== SUN2 (Sad1 and UNC84 domain containing 2) in Chlorocebus sabaeus ==

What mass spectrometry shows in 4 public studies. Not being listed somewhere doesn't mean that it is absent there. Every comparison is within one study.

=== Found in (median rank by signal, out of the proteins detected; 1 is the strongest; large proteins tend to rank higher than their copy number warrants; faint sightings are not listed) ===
Vero E6 cells (Chlorocebus sabaeus with Severe acute respiratory syndrome coronavirus 2) | rank 880 of 4400 (3 studies, 840 to 980)
Vero E6 cells | rank 1100 of 5100 (2 studies, 1000 to 1100)
COS-7 cells | rank 2100 of 7900 (1 study)